MGAL_10B004859 Radixin in Mytilus galloprovincialis

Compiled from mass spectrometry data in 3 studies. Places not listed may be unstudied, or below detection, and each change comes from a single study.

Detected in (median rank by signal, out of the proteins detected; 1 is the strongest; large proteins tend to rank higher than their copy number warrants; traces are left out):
gill	#35 of 3600 (1 study)
hemocytes	#45 of 1100 (1 study)
oocytes	#140 of 2700 (1 study)